Protein content of whole adult whiteflies (Bemisia tabaci) [1-158 of 1265]

Adult whiteflies of the Bemisia tabaci species complex were collected within a week of emergence from laboratory colonies reared on cotton. Whole bodies were ground and their total protein digested and analysed by shotgun mass spectrometry. The populations came from the MEAM1 and MED species and differ in how well they transmit tomato yellow leaf curl virus, a begomovirus that whiteflies carry in a persistent-circulative manner; they also harbour bacterial endosymbionts such as Rickettsia.

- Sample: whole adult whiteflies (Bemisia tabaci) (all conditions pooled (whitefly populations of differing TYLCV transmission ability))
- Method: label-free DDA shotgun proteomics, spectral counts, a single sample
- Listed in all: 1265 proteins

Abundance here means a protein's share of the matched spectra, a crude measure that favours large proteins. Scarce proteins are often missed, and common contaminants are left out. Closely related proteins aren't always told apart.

BEMITA_LOCUS1370 (Myosin heavy chain, muscle) [A0A9P0A0Z4]: 2.7%; BEMITA_LOCUS2140 (ATP synthase subunit beta) [A0A9P0A2J4]: 1.9%; BEMITA_LOCUS13484 (Enolase) [A0A7S5HG60]: 1.2%; BEMITA_LOCUS5570 (Apolipophorins) [A0A9P0F084]: 1%; BEMITA_LOCUS9986 (arginine kinase) [A0A9P0CE32]: 0.98%; BEMITA_LOCUS10627 (Myosin tail domain-containing protein) [A0A9P0ADE7]: 0.89%; BEMITA_LOCUS592 (ATP synthase subunit alpha) [A0A9N9ZZH8]: 0.88%; BEMITA_LOCUS8177 (Glyceraldehyde-3-phosphate dehydrogenase) [M9V879]: 0.84%; BEMITA_LOCUS3829 (Fructose-bisphosphate aldolase) [A0A9P0A1T8]: 0.81%; A0A7S5LK41 (Tropomyosin-1): 0.78%; BEMITA_LOCUS8461 (Heat shock protein 60) [A0A7S5HG04]: 0.74%; BEMITA_LOCUS11406 (F-ATPase delta subunit) [A0A9P0AJM8]: 0.71%; BEMITA_LOCUS6946 (Actin) [A0A9P0AD19]: 0.68%; BEMITA_LOCUS13833 (non-specific serine/threonine protein kinase) [A0A9P0AP93]: 0.62%; BEMITA_LOCUS268 (Beta-actin) [A0A7S5HG35]: 0.6%; BEMITA_LOCUS6365 (Vitellogenin) [A0A9P0F443]: 0.59%; BEMITA_LOCUS7551 (Malate dehydrogenase) [A0A7S5HG64]: 0.59%; BEMITA_LOCUS5812 (Troponin T) [A0A9P0C9B1]: 0.56%; A0A7S5LK52 (Aconitate hydratase, mitochondrial): 0.55%.
BEMITA_LOCUS8091 (Uncharacterized protein) [A0A9P0AEW0]: 0.52%; BEMITA_LOCUS6362 (Vitellogenin) [A0A9P0ABI0]: 0.52%; BEMITA_LOCUS7657 (Fatty acid synthase) [A0A9P0F5D1]: 0.52%; BEMITA_LOCUS764 (Multifunctional fusion protein) [A0A7S5HGP2]: 0.47%; BEMITA_LOCUS1721 (Heat shock 70 kDa protein cognate 5) [A0A9P0C5N3]: 0.47%; BEMITA_LOCUS11534 (Pyruvate carboxylase) [A0A7S5HG27]: 0.47%; BEMITA_LOCUS3371 (SH3 domain-containing protein) [A0A9P0CBB6]: 0.45%; A0A2D0YV46 (Hexamerin): 0.43%; A0A7S5HG24 (Tropomyosin-2 isoform X32): 0.42%; BEMITA_LOCUS5149 (2-oxoglutarate dehydrogenase complex component E1) [A0A9P0F2D5]: 0.42%; BEMITA_LOCUS13021 (EF-hand domain-containing protein) [A0A9P0FA61]: 0.41%; BEMITA_LOCUS5462 (Elongation factor 1-alpha) [A0A9P0F055]: 0.4%; BEMITA_LOCUS3985 (Endoplasmic reticulum chaperone BIP) [A0A7S5HGP9]: 0.4%; BEMITA_LOCUS4324 (Troponin I) [A0A9P0G4D5]: 0.4%; BEMITA_LOCUS3246 (Phosphoglycerate kinase) [A0A7S5HFZ0]: 0.39%; BEMITA_LOCUS9787 (vesicle-fusing ATPase) [A0A9P0G2J7]: 0.37%; A0A7S5HFZ3 (Histone H2B): 0.36%; BEMITA_LOCUS2702 (Mitochondrial-processing peptidase subunit beta) [A0A9P0C9D3]: 0.36%; BEMITA_LOCUS2425 (Succinate--CoA ligase) [A0A9P0F0A6]: 0.36%.
BEMITA_LOCUS3582 (non-specific serine/threonine protein kinase) [A0A9P0G4C6]: 0.36%; BEMITA_LOCUS9604 (Triosephosphate isomerase) [A0A7S5HG25]: 0.34%; BEMITA_LOCUS5431 (Alpha-actinin, sarcomeric) [A0A9P0A885]: 0.34%; BEMITA_LOCUS10417 (NADH-ubiquinone oxidoreductase 75 kDa subunit, mitochondrial) [A0A9P0AHB5]: 0.33%; BEMITA_LOCUS6329 (PDZ and LIM domain protein Zasp) [A0A9P0CF36]: 0.32%; BEMITA_LOCUS10829 (Voltage-dependent anion-selective channel) [A0A9P0G139]: 0.3%; BEMITA_LOCUS9406 (Protein disulfide-isomerase) [A0A9P0AFJ2]: 0.3%; BEMITA_LOCUS7325 (Phosphoglycerate mutase) [A0A7S5HG58]: 0.3%; BEMITA_LOCUS6627 (Tubulin beta chain) [A0A9P0AC40]: 0.29%; BEMITA_LOCUS978 (K Homology domain-containing protein) [A0A9P0EW62]: 0.29%; BEMITA_LOCUS6586 (Large ribosomal subunit protein P1) [A0A9P0C8H0]: 0.29%; BEMITA_LOCUS4477 (Oligomycin sensitivity conferral protein) [A0A9P0A8A5]: 0.29%; BEMITA_LOCUS1918 (3-ketoacyl-CoA thiolase, mitochondrial) [A0A9P0A1J3]: 0.29%; BEMITA_LOCUS8305 (Malic enzyme) [A0A9P0C904]: 0.28%; BEMITA_LOCUS10150 (Imaginal disc growth factor) [A0A8K1P8G4]: 0.28%; BEMITA_LOCUS11262 (Dihydrolipoyl dehydrogenase) [A0A7S5HGS6]: 0.28%; BEMITA_LOCUS4779 (Isocitrate dehydrogenase) [A0A9P0A730]: 0.27%; A0A7S5LJV6 (Chaperonin GroEL): 0.27%; BEMITA_LOCUS10188 (Protein disulfide-isomerase) [A0A9P0F4F9]: 0.26%.
BEMITA_LOCUS321 (Elongation factor 2) [A0A7S5LK64]: 0.26%; BEMITA_LOCUS6717 (Glutamine synthetase) [A0A7S5HG41]: 0.25%; BEMITA_LOCUS5247 (Malate dehydrogenase) [A0A7S5HG12]: 0.25%; BEMITA_LOCUS9060 (Pyruvate dehydrogenase E1 component subunit alpha) [A0A7S5LJX1]: 0.25%; BEMITA_LOCUS14266 (Pyruvate kinase) [A0A9P0CFM9]: 0.25%; BEMITA_LOCUS8786 (Calcium-transporting ATPase) [A0A9P0AED8]: 0.25%; BEMITA_LOCUS14145 (Vacuolar proton pump subunit B) [A0A7S5HG76]: 0.24%; BEMITA_LOCUS270 (transketolase) [A0A9N9ZYM0]: 0.24%; BEMITA_LOCUS4315 (Succinate dehydrogenase [ubiquinone] flavoprotein subunit, mitochondrial) [A0A9P0A647]: 0.24%; BEMITA_LOCUS10210 (Histone H2A) [A0A9P0AEU3]: 0.24%; BEMITA_LOCUS5764 (Heat shock protein 83) [A0A7S5HGN0]: 0.23%; BEMITA_LOCUS5274 (H(+)-transporting two-sector ATPase) [A0A7S5HGG1]: 0.23%; BEMITA_LOCUS11380 (Calponin-homology (CH) domain-containing protein) [A0A9P0CGX5]: 0.22%; BEMITA_LOCUS9747 (Nucleoside diphosphate kinase) [A0A9P0AE04]: 0.22%; A0A7S5HG16 (Glycerol-3-phosphate dehydrogenase): 0.22%; BEMITA_LOCUS5618 (Myofilin) [A0A9P0AAH1]: 0.21%; BEMITA_LOCUS118 (Trifunctional enzyme subunit alpha, mitochondrial) [A0AAI8Y632]: 0.21%; BEMITA_LOCUS2638 (Tubulin alpha chain) [A0A9P0EZC5]: 0.21%; BEMITA_LOCUS4363 (Myosin heavy chain, non-muscle) [A0A9P0CAJ2]: 0.21%.
A0A3R5SSM8 (P-element somatic inhibitor): 0.21%; BEMITA_LOCUS6349 (Spectrin beta chain) [A0A9P0F436]: 0.21%; BEMITA_LOCUS1298 (ATP synthase subunit d, mitochondrial) [A0A9N9ZY25]: 0.2%; BEMITA_LOCUS5839 (Peptidyl-prolyl cis-trans isomerase) [A0A7S5HG33]: 0.2%; BEMITA_LOCUS13554 (Isopropylmalate dehydrogenase-like domain-containing protein) [A0A9P0F7K2]: 0.2%; BEMITA_LOCUS4293 (Dystonin) [A0A9P0A7J0]: 0.2%; BEMITA_LOCUS9145 (Elongation factor Tu) [A0A9P0F3I3]: 0.2%; BEMITA_LOCUS7857 (Citrate synthase) [A0A7S5HG23]: 0.2%; BEMITA_LOCUS10846 (Uncharacterized protein) [A0A9P0AKB1]: 0.2%; BEMITA_LOCUS2887 (Hyaluronan/mRNA-binding protein domain-containing protein) [A0A9P0EXT2]: 0.19%; BEMITA_LOCUS4854 (Large ribosomal subunit protein P2) [A0A9P0EZK1]: 0.19%; BEMITA_LOCUS14075 (HMG box domain-containing protein) [A0A9P0ALQ2]: 0.19%; BEMITA_LOCUS6908 (Glycerol-3-phosphate dehydrogenase) [A0A9P0F3C6]: 0.19%; BEMITA_LOCUS339 (Delta-1-pyrroline-5-carboxylate synthase) [A0A9N9ZZY5]: 0.19%; BEMITA_LOCUS13988 (Pyruvate dehydrogenase E1 component subunit beta) [A0A9P0CEB1]: 0.19%; BEMITA_LOCUS12738 (Carboxylic ester hydrolase) [A0A9P0ALL6]: 0.19%; BEMITA_LOCUS9608 (Calreticulin) [A0A7S5LJX4]: 0.19%; BEMITA_LOCUS7799 (Heat shock protein 83) [A0A7S5HG21]: 0.19%; BEMITA_LOCUS7876 (Phosphatidylethanolamine-binding protein) [A0A9P0AEF5]: 0.18%.
BEMITA_LOCUS12856 (Class II aldolase/adducin N-terminal domain-containing protein) [A0A9P0F8T5]: 0.18%; BEMITA_LOCUS5487 (fumarate hydratase) [A0A7S5HFZ5]: 0.18%; BEMITA_LOCUS5576 (Medium-chain specific acyl-CoA dehydrogenase, mitochondrial) [A0A7S5HG34]: 0.18%; BEMITA_LOCUS4283 (Cytochrome c oxidase subunit) [A0A9P0A614]: 0.18%; BEMITA_LOCUS10441 (Titin) [A0A9P0CAV9]: 0.18%; BEMITA_LOCUS13043 (Electron transfer flavoprotein subunit alpha) [A0A9P0AMY5]: 0.18%; BEMITA_LOCUS8947 (Chitin-binding type-2 domain-containing protein) [A0A9P0AEP4]: 0.18%; BEMITA_LOCUS9293 (Gelsolin-like domain-containing protein) [A0A9P0F3M5]: 0.18%; BEMITA_LOCUS12440 (Lamin) [A0A9P0F6I9]: 0.18%; BEMITA_LOCUS4861 (EGF-like domain-containing protein) [A0A9P0C472]: 0.17%; BEMITA_LOCUS1537 (3-hydroxyacyl-CoA dehydrogenase) [A0A9P0C818]: 0.17%; CYP6CM1v2 (Cytochrome P450) [B3G430]: 0.17%; BEMITA_LOCUS5325 (Succinate--CoA ligase) [A0A9P0A829]: 0.17%; BEMITA_LOCUS2284 (Calponin-homology (CH) domain-containing protein) [A0A9P0A3S2]: 0.17%; BEMITA_LOCUS11264 (RRM domain-containing protein) [A0A9P0F7E3]: 0.17%; BEMITA_LOCUS1698 (AAA+ ATPase domain-containing protein) [A0A9P0EZM2]: 0.17%; BEMITA_LOCUS6531 (Transgelin) [A0A9P0A9B9]: 0.17%; BEMITA_LOCUS10834 (Uncharacterized protein) [A0A9P0AFZ0]: 0.16%; BEMITA_LOCUS11338 (RNA-binding protein lark) [A0A9P0F5J6]: 0.16%.
BEMITA_LOCUS14135 (Bifunctional purine biosynthesis protein ATIC) [A0A9P0APQ9]: 0.16%; BEMITA_LOCUS9651 (Acetyl-CoA acetyltransferase, mitochondrial) [A0A9P0G5I0]: 0.16%; BEMITA_LOCUS10625 (Uncharacterized protein) [A0A9P0AG13]: 0.16%; BEMITA_LOCUS9236 (Small ribosomal subunit protein RACK1) [A0A9P0AFK3]: 0.16%; BEMITA_LOCUS6533 (ATP-citrate synthase) [A0A7S5LK56]: 0.16%; coe2 (Carboxylic ester hydrolase) [B3SST2]: 0.16%; BEMITA_LOCUS8839 (H15 domain-containing protein) [A0A9P0AD17]: 0.16%; BEMITA_LOCUS13744 (Glucose-6-phosphate isomerase) [A0A9P0ALT6]: 0.16%; BEMITA_LOCUS8141 (Cuticular protein) [A0A9P0F2L7]: 0.16%; BEMITA_LOCUS347 (Inosine-5'-monophosphate dehydrogenase) [A0A7S5HG01]: 0.16%; BEMITA_LOCUS9316 (Polyadenylate-binding protein) [A0A9P0F645]: 0.16%; BEMITA_LOCUS8587 (Prohibitin) [A0A9P0AEE0]: 0.16%; BEMITA_LOCUS13084 (Sodium/potassium-transporting ATPase subunit alpha) [A0A9P0G349]: 0.16%; BEMITA_LOCUS3692 (Electron transfer flavoprotein subunit beta) [A0A9P0EYD9]: 0.16%; BEMITA_LOCUS14304 (Uncharacterized protein) [A0A9P0CFS5]: 0.16%; BEMITA_LOCUS2088 (Cytochrome b-c1 complex subunit Rieske, mitochondrial) [A0A9P0A266]: 0.15%; BEMITA_LOCUS8955 (Acetyltransferase component of pyruvate dehydrogenase complex) [A0A7S5HG19]: 0.15%; BEMITA_LOCUS1296 (Plectin/eS10 N-terminal domain-containing protein) [A0A9N9ZXQ0]: 0.15%; BEMITA_LOCUS6401 (Cuticular protein) [A0A9P0CE24]: 0.15%.
BEMITA_LOCUS213 (EF-hand domain-containing protein) [A0AAI8UUF8]: 0.15%; A0A7S5LK73 (UTP--glucose-1-phosphate uridylyltransferase): 0.15%; BEMITA_LOCUS9693 (RRM domain-containing protein) [A0A9P0AGH0]: 0.15%; BEMITA_LOCUS613 (RRM domain-containing protein) [A0A9P0C4Z7]: 0.15%; BEMITA_LOCUS7489 (RNA helicase) [A0A9P0AC14]: 0.15%; BEMITA_LOCUS8303 (Malic enzyme) [A0A9P0F2S2]: 0.15%; BEMITA_LOCUS2859 (Catalase) [A0A9P0F0B0]: 0.15%; BEMITA_LOCUS4803 (SP14.73) [A0A7S5LK75]: 0.15%; BEMITA_LOCUS1067 (ADF-H domain-containing protein) [A0A9P0G1H1]: 0.15%; BEMITA_LOCUS7729 (Aldehyde dehydrogenase domain-containing protein) [A0A9P0ACI8]: 0.15%; BEMITA_LOCUS12184 (Zasp-like motif domain-containing protein) [A0A9P0AMC1]: 0.14%; BEMITA_LOCUS852 (Eukaryotic translation initiation factor 5A) [A0A9P0A196]: 0.14%; BEMITA_LOCUS1796 (Adenylyl cyclase-associated protein) [A0A9P0A2S8]: 0.14%; BEMITA_LOCUS10584 (ATP synthase-coupling factor 6, mitochondrial) [A0A9P0AHL8]: 0.14%; BEMITA_LOCUS10617 (Maternal protein exuperantia) [A0A9P0AJI7]: 0.14%; BEMITA_LOCUS1463 (AAA+ ATPase domain-containing protein) [A0A9P0A154]: 0.14%; BEMITA_LOCUS4688 (RRM domain-containing protein) [A0A9P0A6S8]: 0.14%; BEMITA_LOCUS10862 (Very long-chain specific acyl-CoA dehydrogenase, mitochondrial) [A0A9P0ADV2]: 0.14%; BEMITA_LOCUS11625 (Probable enoyl-CoA hydratase, mitochondrial) [A0A9P0AK08]: 0.14%.
A0A8K1P6N2 (Chitinase-like protein): 0.14%; BEMITA_LOCUS10006 (GH18 domain-containing protein) [A0A9P0AF16]: 0.14%; BEMITA_LOCUS12542 (Large ribosomal subunit protein uL4 C-terminal domain-containing protein) [A0A9P0C6V3]: 0.14%; BEMITA_LOCUS430 (Uncharacterized protein) [A0A9P0G1D4]: 0.14%; BEMITA_LOCUS9776 (Inorganic pyrophosphatase) [A0A9P0CAM6]: 0.14%; BEMITA_LOCUS6009 (alanine transaminase) [A0A9P0A6W7]: 0.14%.

Muscle proteins lead the list, including muscle myosin heavy chain, tropomyosin, troponins T and I, alpha-actinin and arginine kinase, which is the insect phosphagen kinase. They sit alongside ATP synthase subunits and glycolytic enzymes, consistent with the energy demand of flight muscle. Vitellogenin, apolipophorin and hexamerin reflect yolk production and lipid and amino acid storage in the adult body; all identifications are whitefly proteins, so the bacterial symbionts are not covered here. Values are each protein's share of the total spectral counts, not absolute amounts.